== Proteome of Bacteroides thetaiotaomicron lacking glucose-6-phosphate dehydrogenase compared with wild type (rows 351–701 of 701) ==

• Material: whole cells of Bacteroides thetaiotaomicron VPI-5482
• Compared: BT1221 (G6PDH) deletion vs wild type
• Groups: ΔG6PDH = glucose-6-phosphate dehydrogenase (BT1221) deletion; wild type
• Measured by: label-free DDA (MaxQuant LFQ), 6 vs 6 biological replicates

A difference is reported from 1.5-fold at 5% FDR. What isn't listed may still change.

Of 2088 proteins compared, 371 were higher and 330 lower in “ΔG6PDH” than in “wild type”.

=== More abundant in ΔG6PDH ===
gene,name,fold,consistent replicates,q
dnaK,Chaperone protein DnaK,2.5x,6/6,2e-10
BT_1367,"Hydrolase, metal-dependent",2.5x,6/6,8e-08
BT_2070,Citrate synthase,2.5x,6/6,1e-08
BT_2081,PCMD domain-containing protein,2.5x,6/6,2e-08
BT_0535,Iron-containing alcohol dehydrogenase,2.5x,6/6,1e-09
BT_2317,Fimbrillin family protein,2.5x,6/6,0.0004
BT_2928,Ricin B-type lectin domain-containing protein,2.5x,6/6,6e-07
BT_0586,Lipoprotein,2.5x,6/6,1e-07
BT_2418,START_2 domain-containing protein,2.4x,6/6,2e-08
BT_0408,YtxH domain-containing protein,2.4x,6/6,0.0007
BT_0998,Two-component system sensor histidine kinase,2.4x,6/6,0.02
BT_4108,Glycoside hydrolase family 15,2.4x,2/2,0.03
BT_1481,DUF553 domain-containing protein,2.4x,6/6,1e-06
BT_3555,Putative membrane protein,2.3x,3/3,0.02
BT_4487,Putative membrane-bound lytic murein transglycosylase,2.3x,6/6,1e-08
BT_1449,Biotin carboxylase (EC 6.3.4.14) (Acetyl-coenzyme A carboxylase biotin carboxylase subunit A),2.3x,6/6,1e-08
BT_1448,Biotin carboxyl carrier protein,2.3x,6/6,2e-07
BT_4005,NigD-like protein,2.3x,6/6,8e-06
BT_1792,Putative cell surface protein,2.3x,6/6,0.0002
BT_3688,Putative acetyltransferase,2.3x,6/6,1e-08
BT_1209,Cytochrome D ubiquinol oxidase subunit II,2.3x,6/6,1e-05
BT_1782,Putative phosphoesterase,2.3x,6/6,3e-07
glmS,Glutamine--fructose-6-phosphate aminotransferase [isomerizing],2.3x,6/6,2e-08
BT_4649,DUF4890 domain-containing protein,2.3x,6/6,0.0001
BT_0304,Acriflavine resistance protein A,2.3x,6/6,9e-09
BT_0306,Outer membrane protein oprM,2.2x,6/6,7e-09
BT_0524,Putative two-component system response regulator,2.2x,6/6,0.0003
BT_1118,SusD homolog,2.2x,6/6,0.0007
BT_3769,DUF4890 domain-containing protein,2.2x,6/6,0.0001
BT_2502,DUF3300 domain-containing protein,2.2x,6/6,0.001
BT_1580,Lactoylglutathione lyase,2.2x,6/6,1e-07
BT_0303,Putative patatin-like phospholipase,2.2x,6/6,1e-06
BT_0585,"Flavin reductase-like, FMN-binding",2.2x,6/6,4e-08
BT_2553,AAA-ATPase_like domain-containing protein,2.2x,6/6,8e-07
BT_1851,TPR-repeat-containing protein,2.2x,6/6,8e-05
BT_0871,"Diacylglycerol kinase-like, catalytic region",2.2x,6/6,4e-07
trpB,Tryptophan synthase beta chain,2.1x,6/6,8e-06
BT_1537,Putative NADH dehydrogenase,2.1x,6/6,3e-08
BT_4593,YbbR-like domain-containing protein,2.1x,6/6,3e-07
BT_1311,RNA polymerase sigma factor rpoD (Sigma-A),2.1x,6/6,6e-05
BT_3901a,Conserved hypothetical membrane protein,2.1x,6/6,4e-06
argF',N-succinylornithine carbamoyltransferase,2.1x,6/6,2e-07
BT_1194,"Outer membrane protein, OmpA family",2.1x,6/6,0.0001
thiL,Thiamine-monophosphate kinase (TMP kinase) (Thiamine-phosphate kinase) (EC 2.7.4.16),2.1x,6/6,2e-07
recX,Regulatory protein RecX,2.1x,6/6,3e-06
BT_1332,Pyridoxal phosphate homeostasis protein (PLP homeostasis protein),2.1x,6/6,5e-08
BT_4389,Purine nucleoside phosphorylase BT_4389,2.1x,6/6,1e-06
BT_4208,Phosphohydrolase,2.1x,6/6,3e-05
BT_3249,"Putative zinc ABC transporter, zinc-binding protein",2.1x,6/6,3e-07
BT_0542,"tRNA/rRNA methyltransferase, SpoU-like protein",2x,6/6,0.007
BT_3891,"Exonuclease VII, small subunit",2x,4/4,0.001
BT_4699,"Putative hydrolase, haloacid dehalogenase-like hydrolase",2x,6/6,2e-09
BT_2030,Rpn family recombination-promoting nuclease/putative transposase,2x,6/6,0.0001
BT_2832,Rhomboid family protein,2x,6/6,3e-06
BT_1331,DUF4494 domain-containing protein,2x,6/6,3e-06
BT_0135,HipA_2 domain-containing protein,2x,6/6,3e-06
BT_2540,Two-component system sensor histidine kinase,2x,6/6,9e-05
BT_4293,AAA-ATPase_like domain-containing protein,2x,6/6,3e-08
BT_0486,Altronate hydrolase,2x,6/6,1e-08
BT_0532,Anthranilate synthase component I,2x,6/6,2e-06
trpA,Tryptophan synthase alpha chain,2x,6/6,2e-05
BT_3366,Glycoside transferase family 2,2x,6/6,1e-05
BT_0791,NUDIX hydrolase,2x,3/3,0.02
BT_2369,Putative lipoprotein,2x,6/6,1e-06
glaA,"Alpha-1,3-galactosidase A",1.9x,3/3,0.009
BT_1587,GCN5-related N-acetyltransferase,1.9x,4/4,0.003
BT_1510,Rpn family recombination-promoting nuclease/putative transposase,1.9x,4/4,0.0001
BT_1312,Serine protease,1.9x,6/6,8e-05
BT_0185,Stress responsive A/B barrel domain-like protein,1.9x,6/6,0.002
BT_4474,KamA family protein,1.9x,6/6,6e-08
BT_3368,Glycoside transferase family 4,1.9x,6/6,0.0004
BT_0629,Mn2+ and Fe2+ transport protein,1.9x,6/6,0.0006
BT_3409,cysteine desulfurase (EC 2.8.1.7),1.9x,6/6,1e-07
tpx,Thiol peroxidase (Tpx) (EC 1.11.1.24) (Peroxiredoxin tpx) (Prx) (Thioredoxin peroxidase) (Thioredoxin-dependent peroxiredoxin),1.9x,6/6,2e-07
BT_3872,Pseudouridine synthase (EC 5.4.99.-),1.9x,6/6,4e-07
obg,GTPase Obg,1.9x,6/6,4e-08
BT_4047,Alpha-2-macroglobulin-like protein,1.9x,6/6,5e-08
BT_2577,"Peptidase, trypsin-like serine and cysteine",1.8x,5/5,0.001
BT_2554,Putative DNA-binding protein,1.8x,6/6,0.0002
BT_0531,Anthranilate synthase component II,1.8x,6/6,0.0001
BT_4494,N-acetyltransferase domain-containing protein,1.8x,6/6,0.0001
grpE,Protein GrpE,1.8x,6/6,0.003
asnA,Aspartate--ammonia ligase,1.8x,6/6,1e-07
era,GTPase Era,1.8x,6/6,1e-06
mscL,Large-conductance mechanosensitive channel,1.8x,6/6,0.0006
fmt,Methionyl-tRNA formyltransferase,1.8x,6/6,1e-08
BT_4212,Putative LemA protein,1.8x,6/6,0.01
BT_1287,DUF4840 domain-containing protein,1.8x,6/6,9e-05
BT_4720,Putative RNA polymerase ECF-type sigma factor,1.8x,3/3,0.03
der,GTPase Der,1.8x,6/6,1e-07
BT_2838,Putative lipoprotein releasing system transmembrane permease,1.8x,6/6,0.0004
BT_1813,Lipid A phosphoethanolamine transferase,1.8x,6/6,6e-06
BT_4191,Transmembrane protein,1.8x,6/6,0.0001
BT_1536,ABC transporter permease,1.8x,6/6,4e-07
menB,"1,4-dihydroxy-2-naphthoyl-CoA synthase (DHNA-CoA synthase) (EC 4.1.3.36)",1.8x,6/6,1e-06
BT_0673,NADP(H) oxidoreductase,1.8x,6/6,3e-07
BT_1060,BetR domain-containing protein,1.8x,6/6,2e-06
BT_1529,Two-component system response regulator,1.8x,6/6,4e-07
BT_1535,ABC transporter ATP-binding protein,1.8x,6/6,2e-07
BT_2271,Haloacid dehalogenase-like hydrolase,1.8x,5/5,0.0004
menD,2-succinyl-5-enolpyruvyl-6-hydroxy-3-cyclohexene-1-carboxylate synthase,1.8x,6/6,5e-08
BT_1558,OMP_b-brl domain-containing protein,1.8x,6/6,5e-05
rpsU,30S ribosomal protein S21,1.7x,6/6,0.005
BT_4745,KAP NTPase domain-containing protein,1.7x,4/4,0.003
BT_2409,Putative TonB-dependent outer membrane protein,1.7x,6/6,4e-05
BT_3407,ABC transporter ATP-binding protein,1.7x,6/6,2e-07
BT_1533,Putative ABC transporter permease component,1.7x,6/6,4e-07
BT_2542,Putative haloacid dehalogenase-like hydrolase,1.7x,6/6,7e-07
BT_0504,TonB-dependent outer membrane receptor,1.7x,6/6,8e-06
BT_3406,ABC transporter permease,1.7x,6/6,2e-07
BT_2166,Two-component system sensor histidine kinase,1.7x,6/6,4e-07
BT_2821,SusD homolog,1.7x,2/2,0.02
BT_3803,Putative zinc protease,1.7x,6/6,4e-06
BT_0901,Putative universal stress protein UspA,1.7x,6/6,5e-08
BT_1532,ABC transporter permease,1.7x,6/6,3e-07
BT_3469,Probable secreted glycosyl hydrolase,1.7x,6/6,0.001
BT_0106,Riboflavin biosynthesis protein RibD-like protein,1.7x,6/6,4e-05
BT_2272,Chromosome partition protein Smc,1.7x,6/6,0.001
htpG,Chaperone protein HtpG,1.7x,6/6,2e-08
BT_3802,Peptidyl-prolyl cis-trans isomerase (PPIase) (EC 5.2.1.8),1.7x,6/6,5e-05
BT_4138,Putative aminotransferase,1.7x,6/6,2e-07
trpC,Indole-3-glycerol phosphate synthase,1.7x,4/4,0.0009
BT_0258,Putative glucosamine-6-phosphate deaminase-like protein BT_0258,1.7x,6/6,2e-06
BT_1477,Fucose isomerase,1.7x,6/6,1e-06
BT_3408,SufBD_N domain-containing protein,1.7x,6/6,1e-06
BT_1507,DUF4988 domain-containing protein,1.7x,6/6,2e-07
ung,Uracil-DNA glycosylase,1.7x,6/6,3e-05
BT_0374,AAA-ATPase_like domain-containing protein,1.7x,6/6,2e-06
BT_2389,Putative transport protein,1.7x,6/6,0.0001
trpD,Anthranilate phosphoribosyltransferase,1.7x,6/6,2e-06
BT_1217,Two-component system response regulator,1.7x,5/6,0.005
BT_1680,Putative NADH dehydrogenase/NAD(P)H nitroreductase,1.7x,6/6,3e-07
BT_0335,Putative ATPase,1.7x,5/5,0.003
BT_3697,"UDP-2,3-diacylglucosamine hydrolase",1.6x,6/6,0.0001
BT_1858,2-isopropylmalate synthase,1.6x,6/6,2e-05
BT_4554,Purine nucleoside phosphorylase II,1.6x,6/6,4e-07
BT_3367,Glycoside transferase family 4,1.6x,6/6,0.0003
BT_4246,SusD homolog,1.6x,2/2,0.05
BT_0217,Nitroreductase-like protein,1.6x,6/6,5e-07
rpe,Ribulose-phosphate 3-epimerase (EC 5.1.3.1),1.6x,6/6,0.0005
BT_3263,deoxyribose-phosphate aldolase (EC 4.1.2.4) (2-deoxy-D-ribose 5-phosphate aldolase),1.6x,6/6,8e-06
BT_1528,histidine kinase (EC 2.7.13.3),1.6x,6/6,0.0006
BT_3248,"Putative metal ABC transporter, ATP-binding protein",1.6x,6/6,0.01
def,Peptide deformylase,1.6x,6/6,9e-07
BT_3427,DUF3109 family protein,1.6x,6/6,0.001
BT_2013,Putative phosphohydrolase,1.6x,6/6,4e-05
BT_1783,Cation/H+ antiporter,1.6x,5/6,0.01
BT_4258,5-formyltetrahydrofolate cyclo-ligase (EC 6.3.3.2),1.6x,6/6,6e-05
BT_1530,Putative outer membrane protein OprM,1.6x,6/6,3e-07
BT_2149,"7,8-dihydroneopterin aldolase (EC 4.1.2.25)",1.6x,4/4,0.01
BT_1472,Glycoside transferase family 2,1.6x,6/6,0.0006
BT_4696,GNAT family N-acetyltransferase,1.6x,6/6,0.002
BT_3807,Putative outer membrane protein,1.6x,6/6,2e-05
uvrB,UvrABC system protein B,1.6x,6/6,3e-06
BT_2164,MarR family transcriptional regulator,1.6x,6/6,2e-05
BT_3382,DUF5722 domain-containing protein,1.6x,6/6,0.005
tilS,tRNA(Ile)-lysidine synthase,1.6x,3/3,0.04
BT_2697,DNA mismatch repair protein mutS,1.6x,6/6,0.0007
BT_4733,HTH cro/C1-type domain-containing protein,1.6x,5/5,0.03
BT_3637,AAA-ATPase_like domain-containing protein,1.6x,6/6,3e-07
BT_1200,DUF4251 domain-containing protein,1.6x,6/6,0.0004
BT_2840,O-methyltransferase,1.6x,6/6,0.002
BT_0655,Superoxide dismutase (EC 1.15.1.1),1.6x,6/6,3e-06
BT_1391,Bacterial outer membrane protein,1.6x,6/6,8e-07
BT_4351,DUF3810 domain-containing protein,1.6x,4/4,0.003
BT_0159,Rubrerythrin family protein,1.6x,4/4,0.05
BT_1336,Putative translation initiation inhibitor,1.6x,6/6,0.001
thyA,Thymidylate synthase,1.6x,6/6,2e-05
BT_1895,DUF4430 domain-containing protein,1.6x,6/6,5e-05
rsfS,Ribosomal silencing factor RsfS,1.6x,6/6,0.0002
BT_3936,prephenate dehydratase (EC 4.2.1.51),1.6x,6/6,0.0001
BT_1205,"Putative ATPase, AAA family",1.5x,6/6,3e-06
BT_4053,Putative membrane transport protein,1.5x,6/6,0.0001
BT_0154,Putative periplasmic protease,1.5x,6/6,0.0002
BT_3446,Cell division protein FtsQ,1.5x,5/5,0.02
BT_0321,Cytidine/deoxycytidylate deaminase,1.5x,6/6,0.0006
BT_1210,Cytochrome D ubiquinol oxidase subunit I,1.5x,6/6,2e-06
BT_4703,Chloromuconate cycloisomerase,1.5x,6/6,0.01
BT_2082,OMP_b-brl_2 domain-containing protein,1.5x,6/6,0.001
BT_0134,DUF3037 domain-containing protein,1.5x,6/6,0.005
smpB,SsrA-binding protein,1.5x,6/6,0.003
BT_0817,Lipoprotein,1.5x,6/6,0.005
BT_0674,Carboxynorspermidine/carboxyspermidine decarboxylase (EC 4.1.1.96),1.5x,6/6,0.0002
BT_1666,"Hydrolase, haloacid dehalogenase-like hydrolase",1.5x,6/6,0.0001
BT_3806,Translocation/assembly module TamB,1.5x,6/6,2e-05
BT_4700,isochorismate synthase (EC 5.4.4.2),1.5x,6/6,0.0001
BT_3950,Phosphoglucomutase/phosphomannomutase,1.5x,6/6,4e-06
BT_2841,Pyruvate kinase (EC 2.7.1.40),1.5x,6/6,2e-07
BT_1534,DUF2807 domain-containing protein,1.5x,6/6,0.0002
BT_3182,Rubrerythrin,1.5x,6/6,0.0002
BT_2521,RNA polymerase sigma-54,1.5x,6/6,0.001
BT_2165,Two-component system response regulator,1.5x,6/6,8e-08
BT_4126,Flavoprotein,1.5x,6/6,2e-05
BT_4614,META domain-containing protein,1.5x,6/6,1e-06
BT_1500,Ribonuclease G,1.5x,6/6,3e-05
BT_2833,Endonuclease/exonuclease/phosphatase-like protein,1.5x,6/6,0.008
aroC,Chorismate synthase,1.5x,6/6,6e-06
BT_3334,"Two-component system sensor histidine kinase/response regulator, hybrid (One-component system)",1.5x,6/6,0.0001

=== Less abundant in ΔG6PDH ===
gene,protein,fold,consistent replicates,q
susC,TonB-dependent receptor SusC,2x,6/6,9e-05
BT_0804,Putative carbon-nitrogen hydrolase,2x,6/6,7e-06
BT_2052,Putative membrane protein,2x,6/6,0.0004
pfkA1,ATP-dependent 6-phosphofructokinase 1,2x,6/6,6e-07
BT_3622,Glycoside transferase family 2,2x,6/6,2e-06
BT_1955,Putative cell wall biogenesis protein,2x,6/6,9e-08
BT_2170,Lipoprotein,2x,6/6,1e-05
BT_0216,Putative rubrerythrin,2x,6/6,4e-05
BT_1400,Putative hydrolase,2x,6/6,0.0003
BT_2826,"Two-component system sensor histidine kinase/response regulator, hybrid (One component system)",2x,3/3,0.004
BT_1624,Putative arylsulfatase,2x,6/6,6e-06
BT_2043,DUF6249 domain-containing protein,2x,5/5,3e-06
BT_2059,Protein TonB,2x,6/6,1e-06
BT_0242,Putative polysaccharide deacetylase,2x,6/6,9e-05
BT_2632,Metal-independent alpha-mannosidase,2x,2/2,0.0003
BT_0502,TonB-dependent outer membrane receptor,1.9x,6/6,0.0001
rnfG,Ion-translocating oxidoreductase complex subunit G (EC 7.-.-.-) (Rnf electron transport complex subunit G),1.9x,6/6,7e-06
BT_1883,"Putative alpha-1,6-mannanase",1.9x,5/5,2e-05
BT_1151,DUF1015 domain-containing protein,1.9x,6/6,5e-08
BT_4403,Putative anti-sigma factor,1.9x,2/2,0.0005
BT_3789,SusD homolog,1.9x,6/6,0.006
BT_0569,Putative acylhydrolase,1.9x,6/6,0.0003
BT_4059,"NADH dehydrogenase I, chain M",1.9x,4/4,0.002
purT,Formate-dependent phosphoribosylglycinamide formyltransferase,1.9x,6/6,8e-08
BT_2173,SusD homolog,1.9x,3/3,0.008
mgsA,Methylglyoxal synthase (MGS) (EC 4.2.3.3),1.9x,6/6,2e-07
BT_3780,"Putative glycosidase, PH117-related",1.9x,4/4,0.0008
BT_1161,Aminopeptidase,1.9x,6/6,4e-07
gpmA1,"2,3-bisphosphoglycerate-dependent phosphoglycerate mutase 1",1.9x,6/6,6e-08
serC,Phosphoserine aminotransferase,1.9x,6/6,2e-08
rnfD,Ion-translocating oxidoreductase complex subunit D (EC 7.-.-.-) (Rnf electron transport complex subunit D),1.9x,3/3,0.001
BT_3893,DUF975 family protein,1.9x,6/6,0.0001
BT_1698,Putative oxaloacetate decarboxylase gamma chain,1.9x,6/6,0.0008
BT_1804,Electron transfer flavoprotein beta-subunit,1.9x,6/6,6e-07
BT_3964,Putative secretory protein,1.9x,6/6,0.002
BT_1759,"Levanase (2,6-beta-D-fructofuranosidase)",1.9x,6/6,2e-08
BT_2404,asparaginase (EC 3.5.1.1),1.9x,3/3,0.001
BT_1101,Putative sodium/proton antiporter,1.9x,5/5,0.01
gcvT,Aminomethyltransferase,1.9x,6/6,1e-06
BT_0483,SusC homolog,1.9x,6/6,9e-06
BT_4724,SusC homolog,1.9x,3/3,0.003
BT_2257,"Lipoprotein, putative",1.9x,6/6,9e-09
BT_2053,Biopolymer transporter ExbD,1.9x,6/6,5e-07
BT_0353,Putative sugar epimerase/aldolase,1.9x,6/6,3e-05
BT_2159,Putative oxidoreductase,1.9x,6/6,0.0002
BT_4243,Glycosyl hydrolase family 109 protein 1,1.8x,6/6,0.0003
BT_2782,Long-chain-fatty-acid--CoA ligase,1.8x,6/6,9e-06
BT_0960,Putative TonB-dependent outer membrane receptor,1.8x,3/3,0.002
BT_0789,Malonyl CoA-acyl carrier protein transacylase (EC 2.3.1.39),1.8x,6/6,8e-07
BT_3792,"Putative alpha-1,6-mannanase",1.8x,5/5,0.005
BT_2630,Endo/exonuclease/phosphatase domain-containing protein,1.8x,6/6,0.001
pyrH,Uridylate kinase,1.8x,6/6,4e-07
BT_0356,Aldose 1-epimerase (EC 5.1.3.3),1.8x,6/6,3e-05
BT_4596,DUF4968 domain-containing protein,1.8x,4/4,0.004
BT_2134,Putative HD superfamily hydrolase,1.8x,6/6,6e-05
BT_0988,"Magnesium-transporting ATPase, P-type 1 (EC 7.2.2.14) (Mg(2+) transport ATPase, P-type 1)",1.8x,6/6,2e-06
BT_2783,Transcriptional regulator,1.8x,6/6,0.001
BT_4395,O-GlcNAcase BT_4395,1.8x,6/6,0.0004
BT_1526,Inositol-3-phosphate synthase 1,1.8x,6/6,3e-06
BT_0572,Acetohydroxyacid synthase small subunit Related,1.8x,6/6,1e-07
BT_3648,Putative modulator of DNA gyrase,1.8x,6/6,7e-08
BT_3791,Concanavalin A-like lectin/glucanase,1.8x,5/5,0.0008
BT_3193,Putative coenzyme A transferase,1.7x,6/6,2e-07
panC,Pantothenate synthetase,1.7x,6/6,7e-07
miaA2,tRNA dimethylallyltransferase 2,1.7x,6/6,4e-06
BT_1327,Putative alkaline phosphatase,1.7x,6/6,8e-05
BT_3781,Metal-independent alpha-mannosidase,1.7x,6/6,0.002
nuoC,NADH-quinone oxidoreductase subunit C/D,1.7x,6/6,8e-07
BT_3991,"Putative alpha-1,2-mannosidase",1.7x,3/3,0.003
BT_3708,Alkaline phosphatase III,1.7x,6/6,4e-08
BT_2844,TPR domain protein,1.7x,6/6,4e-05
BT_3186,Dihydrolipoyl dehydrogenase (EC 1.8.1.4),1.7x,6/6,3e-05
BT_4344,DUF3320 domain-containing protein,1.7x,2/2,0.003
BT_3293,Beta-galactosidase (EC 3.2.1.23) (Lactase),1.7x,6/6,0.005
BT_3962,Glycoside hydrolase family 92,1.7x,6/6,0.004
BT_1403,1-deoxy-D-xylulose-5-phosphate synthase (EC 2.2.1.7),1.7x,6/6,3e-05
BT_1805,Electron transfer flavoprotein alpha-subunit,1.7x,6/6,3e-05
BT_1806,Acyl-CoA dehydrogenase,1.7x,6/6,5e-08
fucI,L-fucose isomerase,1.7x,6/6,6e-07
BT_1492,Tyrosine phenol-lyase,1.7x,6/6,3e-07
floA,Flotillin-like protein FloA,1.7x,6/6,2e-07
BT_3965,"Putative alpha-1,2-mannosidase",1.7x,6/6,0.0006
BT_1334,PhoH-like protein,1.7x,6/6,2e-07
BT_1636,Arylsulfatase,1.7x,6/6,0.008
BT_0646,OMP_b-brl_2 domain-containing protein,1.7x,6/6,1e-05
BT_1071,N-acetyltransferase domain-containing protein,1.7x,6/6,4e-05
BT_4069,DUF6377 domain-containing protein,1.7x,2/2,0.004
BT_2268,SusC homolog,1.7x,6/6,9e-06
BT_2494,"ABC transporter, ATP-binding protein",1.7x,5/5,0.02
BT_1697,Pyruvate carboxylase subunit B,1.7x,6/6,4e-07
BT_1152,D-3-phosphoglycerate dehydrogenase,1.7x,6/6,7e-07
ddl,D-alanine--D-alanine ligase,1.7x,6/6,4e-06
BT_0372,Aldose 1-epimerase (EC 5.1.3.3),1.7x,6/6,0.0001
BT_1234,Crp/Fnr family transcriptional regulator,1.7x,3/3,0.0002
BT_3756,Transcriptional regulator,1.7x,6/6,3e-07
BT_1370,NAD dependent nucleotide-diphosphate-sugar epimerase,1.7x,6/6,4e-05
araA,L-arabinose isomerase,1.7x,6/6,4e-07
BT_4129,Outer membrane assembly protein,1.7x,6/6,7e-08
BT_1107,Ferritin (EC 1.16.3.2),1.7x,6/6,6e-07
BT_3963,Glycoside hydrolase family 92,1.7x,6/6,0.003
BT_3856,DUF3823 domain-containing protein,1.7x,6/6,0.0007
BT_2093,Putative cytidylate kinase,1.6x,6/6,1e-07
BT_2239,Carboxyl-terminal protease,1.6x,6/6,2e-05
BT_0458,Beta-mannosidase,1.6x,6/6,0.002
BT_0785,Glutamine synthetase I,1.6x,6/6,2e-06
BT_4229,Putative transcriptional regulator,1.6x,5/5,0.001
BT_1240,Leucine-rich repeat domain-containing protein,1.6x,5/6,0.004
BT_1613,Outer membrane chaperone Skp (OmpH),1.6x,6/6,0.0004
BT_2144,Putative oxidoreductase,1.6x,6/6,0.0001
BT_4503,MaoC-like domain-containing protein,1.6x,6/6,6e-06
BT_1973,Glutamate dehydrogenase,1.6x,6/6,4e-07
BT_2402,Phosphoglycerate mutase,1.6x,6/6,0.0003
BT_4320,Putative zinc protease,1.6x,6/6,2e-05
gcvP,Glycine dehydrogenase (decarboxylating),1.6x,6/6,5e-07
BT_3992,Putative anti-sigma factor,1.6x,5/5,0.006
BT_0926,"ABC-type transport, permease protein",1.6x,5/5,0.0002
BT_3983,SusC homolog,1.6x,6/6,2e-05
BT_4506,Putative acetyltransferase,1.6x,6/6,0.0002
kduI2,4-deoxy-L-threo-5-hexosulose-uronate ketol-isomerase 2,1.6x,6/6,3e-05
pfkA3,ATP-dependent 6-phosphofructokinase 3,1.6x,6/6,2e-05
BT_0459,Beta-hexosaminidase,1.6x,6/6,0.0002
BT_1734,"Two-component system sensor histidine kinase/response regulator, hybrid (One component system)",1.6x,6/6,1e-06
BT_3155,Glycoside hydrolase family 95,1.6x,2/2,0.05
BT_1696,Oxaloacetate decarboxylase beta chain,1.6x,6/6,2e-05
BT_4590,DUF3276 family protein,1.6x,6/6,3e-06
BT_0811,Putative tRNA/rRNA methyltransferase,1.6x,6/6,2e-05
BT_3866,carbamoyl-phosphate synthase (glutamine-hydrolyzing) (EC 6.3.5.5) (Carbamoyl-phosphate synthetase ammonia chain),1.6x,6/6,3e-06
BT_2146,4-alpha-glucanotransferase (EC 2.4.1.25) (Amylomaltase) (Disproportionating enzyme),1.6x,6/6,1e-05
BT_0701,Putative ATPase/kinase,1.6x,6/6,6e-06
BT_0938,HNH_5 domain-containing protein,1.6x,6/6,0.003
BT_0518,"Bifunctional purine biosynthesis protein, putative 5-aminoimidazole-4-carboxamide ribonucleotide(AICAR) transformylase/IMP cyclohydrolase",1.6x,6/6,4e-07
argR,Arginine repressor,1.6x,6/6,2e-05
BT_4519,DUF1016 domain-containing protein,1.6x,6/6,0.0002
BT_1393,4-carboxymuconolactone decarboxylase,1.6x,6/6,0.0001
BT_3985,Lipoprotein,1.6x,6/6,9e-05
BT_1688,Biotin carboxyl carrier protein (BCCP),1.5x,6/6,9e-06
BT_0152,Acetyl esterase (Acetylxylosidase),1.5x,6/6,0.0002
xylA,Xylose isomerase,1.5x,6/6,0.0001
BT_4221,Transmembrane protein,1.5x,6/6,0.001
BT_3981,"Type II secretion system (T2SS), protein M",1.5x,6/6,0.003
queF,NADPH-dependent 7-cyano-7-deazaguanine reductase,1.5x,6/6,1e-05
BT_4107,"Putative phosphotransferase enzyme II, C component",1.5x,5/5,0.0003
BT_2230,DNA polymerase III subunit alpha (EC 2.7.7.7),1.5x,6/6,0.004
BT_0571,Phenylacetate-coenzyme A ligase (EC 6.2.1.30) (Phenylacetyl-CoA ligase),1.5x,6/6,0.0009
BT_1345,Glycosyltransferase,1.5x,6/6,9e-05
BT_1054,DNA helicase (EC 3.6.4.12),1.5x,6/6,0.006
BT_3937,TPR domain-containing protein,1.5x,6/6,0.003
BT_1346,Capsule biosynthesis protein capA,1.5x,6/6,0.008
BT_3854,SusC homolog,1.5x,6/6,0.0002
BT_4562,OMP_b-brl domain-containing protein,1.5x,4/4,0.02
BT_3987,Endo-beta-N-acetylglucosaminidase F1,1.5x,6/6,0.0006
BT_2167,Tetracycline resistance protein TetQ,1.5x,6/6,1e-06
BT_2625,SusD homolog,1.5x,6/6,0.009